Title: Dcaf15 – Protein Dcaf15, Rattus norvegicus [D3ZFW6]

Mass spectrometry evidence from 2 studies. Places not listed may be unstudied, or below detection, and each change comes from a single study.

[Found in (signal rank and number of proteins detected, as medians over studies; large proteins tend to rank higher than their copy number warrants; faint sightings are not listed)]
* INS-1E cells: #6200 of 10000 (1 study)

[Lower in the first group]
* thapsigargin 200 nM (16 h) vs untreated [rat INS-1E insulinoma cells]: 1.4-fold (n=2)
* thapsigargin 200 nM (24 h) vs untreated [rat INS-1E insulinoma cells]: 1.8-fold (n=2)